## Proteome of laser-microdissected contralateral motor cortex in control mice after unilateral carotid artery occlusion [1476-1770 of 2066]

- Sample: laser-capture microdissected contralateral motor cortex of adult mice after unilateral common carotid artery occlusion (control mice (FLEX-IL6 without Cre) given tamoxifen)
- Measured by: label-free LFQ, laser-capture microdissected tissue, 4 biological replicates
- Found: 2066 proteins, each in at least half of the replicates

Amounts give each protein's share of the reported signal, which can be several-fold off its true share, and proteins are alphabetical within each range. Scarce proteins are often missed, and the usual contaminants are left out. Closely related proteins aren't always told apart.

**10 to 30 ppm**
- Acacb/Acaca Acetyl-CoA carboxylase 2
- Acadm Medium-chain specific acyl-CoA dehydrogenase, mitochondrial
- Aco1 Cytoplasmic aconitate hydratase
- Acot11 Acyl-coenzyme A thioesterase 11
- Acsf2 Medium-chain acyl-CoA ligase ACSF2, mitochondrial
- Acsl1 Long-chain-fatty-acid--CoA ligase 1
- Actr10 Actin-related protein 10
- Actr3b Actin-related protein 3B
- Adgrl1 Adhesion G protein-coupled receptor L1
- Adrm1 Proteasomal ubiquitin receptor ADRM1
- Adss2 Adenylosuccinate synthetase isozyme 2
- Agl Glycogen debranching enzyme
- Ahcyl2 Putative adenosylhomocysteinase 3
- Aimp1 Aminoacyl tRNA synthase complex-interacting multifunctional protein 1
- Akr7a2 Aflatoxin B1 aldehyde reductase member 2
- Aldh1a1 Aldehyde dehydrogenase 1A1
- Aldh1b1 Aldehyde dehydrogenase X, mitochondrial
- Aldh4a1 Delta-1-pyrroline-5-carboxylate dehydrogenase, mitochondrial
- Aldh9a1 4-trimethylaminobutyraldehyde dehydrogenase
- Ap1g1 AP-1 complex subunit gamma-1
- Apex1 DNA repair nuclease/redox regulator APEX1
- Api5 Apoptosis inhibitor 5
- Apmap Adipocyte plasma membrane-associated protein
- Arfip2 Arfaptin-2
- Arl6ip5 PRA1 family protein 3
- Arl8b ADP-ribosylation factor-like protein 8B
- Arpp21 cAMP-regulated phosphoprotein 21
- Arsb Arylsulfatase B
- Astn1 Astrotactin-1
- Atg3 Ubiquitin-like-conjugating enzyme ATG3
- Atpaf1 ATP synthase mitochondrial F1 complex assembly factor 1
- Atxn2l Ataxin-2-like protein
- Bcap31 B-cell receptor-associated protein 31
- Bcas3 BCAS3 microtubule associated cell migration factor
- Bcat1 Branched-chain-amino-acid aminotransferase, cytosolic
- Bles03 UPF0696 protein C11orf68 homolog
- Blvra Biliverdin reductase A
- Brsk2 Serine/threonine-protein kinase BRSK2
- Btbd17 BTB/POZ domain-containing protein 17
- Cacna2d3 Voltage-dependent calcium channel subunit alpha-2/delta-3
- Cacnb3 Voltage-dependent L-type calcium channel subunit beta-3
- Cacng3 Voltage-dependent calcium channel gamma-3 subunit
- Cacng8 Voltage-dependent calcium channel gamma-8 subunit
- Calb2 Calretinin
- Capns1 Calpain small subunit 1
- Capza1 F-actin-capping protein subunit alpha-1
- Carhsp1 Calcium-regulated heat stable protein 1
- Cbr3 Carbonyl reductase [NADPH] 3
- Ccar2 Cell cycle and apoptosis regulator protein 2
- Ccsap Centriole, cilia and spindle-associated protein
- Cct6b T-complex protein 1 subunit zeta-2
- Cd9 CD9 antigen
- Celf1 CUGBP Elav-like family member 1
- Cep170b Centrosomal protein of 170 kDa protein B
- Ciapin1 Anamorsin
- Clint1 Clathrin interactor 1
- Clstn1 Calsyntenin-1
- Cnksr2 Connector enhancer of kinase suppressor of ras 2
- Cntfr Ciliary neurotrophic factor receptor subunit alpha
- Comt Catechol O-methyltransferase
- Copa Coatomer subunit alpha
- Cops6 COP9 signalosome complex subunit 6
- Cops7a COP9 signalosome complex subunit 7a
- Cops8 COP9 signalosome complex subunit 8
- Coro2a Coronin-2A
- Cox17 Cytochrome c oxidase copper chaperone
- Cox7a2l Cytochrome c oxidase subunit 7A2-like, mitochondrial
- Cpe Carboxypeptidase E
- Cpne4 Copine-4
- Cryl1 Lambda-crystallin homolog
- Csnk2a2 Casein kinase II subunit alpha'
- Ctnnd1 Catenin delta-1
- Cttnbp2 Cortactin-binding protein 2
- Cul1 Cullin-1
- Cul2 Cullin-2
- Cul5 Cullin-5
- Cuta Protein CutA
- Cyria CYFIP-related Rac1 interactor A
- D430041D05Rik RIKEN cDNA D430041D05 gene
- Dcps m7GpppX diphosphatase
- Dctn5 Dynactin subunit 5
- Dhrs1 Dehydrogenase/reductase SDR family member 1
- Dhx15 ATP-dependent RNA helicase DHX15
- Dlgap2 Disks large-associated protein 2
- Dlgap3 Disks large-associated protein 3
- Dnajb11 DnaJ homolog subfamily B member 11
- Dnajb4 DnaJ homolog subfamily B member 4
- Dnpep Aspartyl aminopeptidase
- Dpp3 Dipeptidyl peptidase 3
- Dtna Dystrobrevin alpha
- Ehd1 EH domain-containing protein 1
- Eif2s1 Eukaryotic translation initiation factor 2 subunit 1
- Eif2s2 Eukaryotic translation initiation factor 2 subunit 2
- Eif3a Eukaryotic translation initiation factor 3 subunit A
- Eif3b Eukaryotic translation initiation factor 3 subunit B
- Eif3e Eukaryotic translation initiation factor 3 subunit E
- Eif5 Eukaryotic translation initiation factor 5
- Epn2 Epsin-2
- Exoc4 Exocyst complex component 4
- Fabp7 Fatty acid-binding protein, brain
- Fah Fumarylacetoacetase
- Fam131b Protein FAM131B
- Fam136a Protein FAM136A
- Fam169a Soluble lamin-associated protein of 75 kDa
- Fubp1 Far upstream element-binding protein 1
- Fundc2 FUN14 domain-containing protein 2
- Gabbr2 Gamma-aminobutyric acid type B receptor subunit 2
- Gabrg2 Gamma-aminobutyric acid receptor subunit gamma-2
- Gcsh Glycine cleavage system H protein, mitochondrial
- Gga1 ADP-ribosylation factor-binding protein GGA1
- Glrx5 Glutaredoxin-related protein 5, mitochondrial
- Gltp Glycolipid transfer protein
- Gmpr GMP reductase 1
- Gnpda1 Glucosamine-6-phosphate deaminase 1
- Golgb1 Golgin B1
- Gpx1 Glutathione peroxidase 1
- Grcc10 Protein C10
- Gria1 Glutamate receptor
- Gripap1 GRIP1-associated protein 1
- Grn Progranulin
- Gsto1 Glutathione S-transferase omega-1
- H2bc4/H2bc9/H2bc18/… Histone H2B type 1-C/E/G
- Hdhd3 Haloacid dehalogenase-like hydrolase domain-containing protein 3
- Hdlbp Vigilin
- Hint3 Adenosine 5'-monophosphoramidase HINT3
- Hip1r Huntingtin-interacting protein 1-related protein
- Hmgcl Hydroxymethylglutaryl-CoA lyase, mitochondrial
- Hmgcs1 Hydroxymethylglutaryl-CoA synthase, cytoplasmic
- Hook3 Protein Hook homolog 3
- Hsd17b12 Very-long-chain 3-oxoacyl-CoA reductase
- Hycc2 Hyccin 2
- Inpp4a Inositol polyphosphate-4-phosphatase type I A
- Isca1 Iron-sulfur cluster assembly 1 homolog, mitochondrial
- Isoc2a Isochorismatase domain-containing protein 2A
- Jpt1 Jupiter microtubule associated homolog 1
- Kctd12 BTB/POZ domain-containing protein KCTD12
- Kif1a Kinesin-like protein KIF1A
- Klc2 Kinesin light chain 2
- Kpna1 Importin subunit alpha-5
- Kpna3 Importin subunit alpha-4
- Lrp1 Prolow-density lipoprotein receptor-related protein 1
- Lrrc57 Leucine-rich repeat-containing protein 57
- Lsm4 U6 snRNA-associated Sm-like protein LSm4
- Lyrm4 LYR motif-containing protein 4
- M6pr Cation-dependent mannose-6-phosphate receptor
- Macroh2a2 Core histone macro-H2A.2
- Map7d1 MAP7 domain-containing protein 1
- Mark2 Serine/threonine-protein kinase MARK2
- Mccc1 Methylcrotonoyl-CoA carboxylase subunit alpha, mitochondrial
- Mcu Calcium uniporter protein, mitochondrial
- Mff Mitochondrial fission factor
- Mfn2 Mitofusin-2
- Micos13 MICOS complex subunit MIC13
- Mpp1 55 kDa erythrocyte membrane protein
- Mpp3 MAGUK p55 subfamily member 3
- Mrpl41 Large ribosomal subunit protein mL41
- Mtarc2 Mitochondrial amidoxime reducing component 2
- Mthfd1l Monofunctional C1-tetrahydrofolate synthase, mitochondrial
- Mtx1 Metaxin-1
- Mtx2 Metaxin-2
- Myh11 Myosin-11
- Ndufaf2 NADH dehydrogenase [ubiquinone] 1 alpha subcomplex assembly factor 2
- Nectin1 Nectin-1
- Nedd4l E3 ubiquitin-protein ligase NEDD4-like
- Nisch Nischarin
- Nlgn3 Neuroligin-3
- Nnt NAD(P) transhydrogenase, mitochondrial
- Nolc1 Nucleolar and coiled-body phosphoprotein 1
- Nudt3 Diphosphoinositol polyphosphate phosphohydrolase 1
- Ociad1 OCIA domain-containing protein 1
- Opa3 Optic atrophy 3 protein homolog
- Pabpn1 Polyadenylate-binding protein 2
- Pakap PALM2-AKAP2 fusion protein
- Pccb Propionyl-CoA carboxylase beta chain, mitochondrial
- Pcnp PEST proteolytic signal-containing nuclear protein
- Pde1b Dual specificity calcium/calmodulin-dependent 3',5'-cyclic nucleotide phosphodiesterase 1B
- Pdk1 [Pyruvate dehydrogenase (acetyl-transferring)] kinase isozyme 1, mitochondrial
- Pdk3 [Pyruvate dehydrogenase (acetyl-transferring)] kinase isozyme 3, mitochondrial
- Pfdn1 Prefoldin subunit 1
- Pfdn4 Prefoldin subunit 4
- Pitpnm1 Membrane-associated phosphatidylinositol transfer protein 1
- Pitrm1 Presequence protease, mitochondrial
- Plcl2 Inactive phospholipase C-like protein 2
- Plxna4 Plexin-A4
- Pmm1 Phosphomannomutase 1
- Pnp Purine nucleoside phosphorylase
- Pnpo Pyridoxine-5'-phosphate oxidase
- Por NADPH--cytochrome P450 reductase
- Ppm1a Protein phosphatase 1A
- Ppm1f Protein phosphatase 1F
- Ppp1r12a Protein phosphatase 1 regulatory subunit 12A
- Ppp2cb Serine/threonine-protein phosphatase 2A catalytic subunit beta isoform
- Ppp6c Serine/threonine-protein phosphatase 6 catalytic subunit
- Psmd4 26S proteasome non-ATPase regulatory subunit 4
- Psmd8 26S proteasome non-ATPase regulatory subunit 8
- Ptn Pleiotrophin
- Ptpn11 Tyrosine-protein phosphatase non-receptor type 11
- Pycr2 Pyrroline-5-carboxylate reductase 2
- Q91V76 Ester hydrolase C11orf54 homolog
- Rab21 Ras-related protein Rab-21
- Rab23 Ras-related protein Rab-23
- Raly RNA-binding protein Raly
- Rangap1 Ran GTPase-activating protein 1
- Rap1a Ras-related protein Rap-1A
- Rapgef2 Rap guanine nucleotide exchange factor 2
- Rapgef4 Rap guanine nucleotide exchange factor 4
- Rbbp4 Histone-binding protein RBBP4
- Rbbp9 Serine hydrolase RBBP9
- Rbfox3 RNA binding protein fox-1 homolog 3
- Rbm8a RNA-binding protein 8A
- Rdx Radixin
- Reep2 Receptor expression-enhancing protein 2
- Reps1 RalBP1-associated Eps domain-containing protein 1
- Rhot1 Mitochondrial Rho GTPase 1
- Rnpep Aminopeptidase B
- Rpn2 Dolichyl-diphosphooligosaccharide--protein glycosyltransferase subunit 2
- Rps29 Small ribosomal subunit protein uS14
- Rras2 Ras-related protein R-Ras2
- Ruvbl1 RuvB-like 1
- Ruvbl2 RuvB-like 2
- S100a16 Protein S100-A16
- Sacm1l Phosphatidylinositol-3-phosphatase SAC1
- Sar1a Small COPII coat GTPase SAR1A
- Sarnp SAP domain-containing ribonucleoprotein
- Scai Protein SCAI
- Scamp3 Secretory carrier-associated membrane protein 3
- Sccpdh Saccharopine dehydrogenase-like oxidoreductase
- Scg2 Secretogranin-2
- Sel1l Protein sel-1 homolog 1
- Selenbp2/Selenbp1 Selenium-binding protein 2
- Setd7 Histone-lysine N-methyltransferase SETD7
- Sf1 Splicing factor 1
- Sf3b2 Splicing factor 3B subunit 2
- Sf3b3 Splicing factor 3B subunit 3
- Sh3bgrl Adapter Sh3bgrl
- Sh3glb1 Endophilin-B1
- Shisa7 Protein shisa-7
- Slc12a2 Solute carrier family 12 member 2
- Slc1a4 Neutral amino acid transporter A
- Slc25a23 Mitochondrial adenyl nucleotide antiporter SLC25A23
- Slc30a3 Probable proton-coupled zinc antiporter SLC30A3
- Slc38a3 Sodium-coupled neutral amino acid transporter 3
- Slc39a10 Zinc transporter ZIP10
- Slc44a1 Choline transporter-like protein 1
- Snph Syntaphilin
- Snrpa U1 small nuclear ribonucleoprotein A
- Snrpc U1 small nuclear ribonucleoprotein C
- Snx27 Sorting nexin-27
- Snx5 Sorting nexin-5
- Snx6 Sorting nexin-6
- Sorbs2 Sorbin and SH3 domain-containing protein 2
- Srm Spermidine synthase
- Ssbp1 Single-stranded DNA-binding protein, mitochondrial
- Stoml2 Stomatin-like protein 2, mitochondrial
- Strn3 Striatin-3
- Stx6 Syntaxin-6
- Stxbp5l Syntaxin-binding protein 5-like
- Suclg2 Succinate--CoA ligase [GDP-forming] subunit beta, mitochondrial
- Syt1
- Syt12 Synaptotagmin-12
- Tbcb Tubulin-folding cofactor B
- Tecpr1 Tectonin beta-propeller repeat-containing protein 1
- Tfam Transcription factor A, mitochondrial
- Thrap3 Thyroid hormone receptor-associated protein 3
- Timm22 Mitochondrial import inner membrane translocase subunit Tim22
- Timm8b Mitochondrial import inner membrane translocase subunit Tim8 B
- Tiprl TIP41-like protein
- Tmed7 Transmembrane emp24 domain-containing protein 7
- Tmem14c Transmembrane protein 14C
- Tmod1 Tropomodulin-1
- Tmsb15b1 Thymosin beta
- Tmx4 Thioredoxin-related transmembrane protein 4
- Tomm34 Mitochondrial import receptor subunit TOM34
- Tomm40 Mitochondrial import receptor subunit TOM40 homolog
- Top1 DNA topoisomerase 1
- Tpm4 Tropomyosin alpha-4 chain
- Tprg1l Tumor protein p63-regulated gene 1-like protein
- Trappc3 Trafficking protein particle complex subunit 3
- Trim9 E3 ubiquitin-protein ligase TRIM9
- Trio Triple functional domain protein
- Tsr2 Pre-rRNA-processing protein TSR2 homolog
- Txnrd1 Thioredoxin reductase 1, cytoplasmic
- Unc13a/Unc13b Protein unc-13 homolog A
- Uso1 General vesicular transport factor p115
- Usp7 Ubiquitin carboxyl-terminal hydrolase 7
- Usp9x Ubiquitin carboxyl-terminal hydrolase 9X
- Vbp1 Prefoldin subunit 3
- Vps26a Vacuolar protein sorting-associated protein 26A
- Vps50 Syndetin
- Wasf3 Actin-binding protein WASF3
- Wasl Actin nucleation-promoting factor WASL
- Wdr47 WD repeat-containing protein 47
- Wdr48 WD repeat-containing protein 48
- Wipf3 WAS/WASL-interacting protein family member 3
- Xpo1 Exportin-1